== GLYMA_02G145700 (Cupin type-1 domain-containing protein), Glycine max [I1JF86] ==

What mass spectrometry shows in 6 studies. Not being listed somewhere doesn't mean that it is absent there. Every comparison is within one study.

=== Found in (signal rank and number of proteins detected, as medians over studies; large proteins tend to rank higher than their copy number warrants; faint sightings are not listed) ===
alternative protein food [rank 20 of 4300 (1 study)]
tofu [rank 14 of 1300 (1 study)]
seed [rank 32 of 1800 (2 studies, 21 to 43)]
miso (microbial community with Glycine max) [rank 31 of 1200 (1 study)]
tempeh (microbial community with Glycine max) [rank 30 of 1100 (1 study)]
soy milk [rank 29 of 160 (1 study)]

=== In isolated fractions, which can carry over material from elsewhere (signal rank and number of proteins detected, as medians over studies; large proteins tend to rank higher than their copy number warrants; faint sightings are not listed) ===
seed, protein isolate [rank 13 of 220 (1 study)]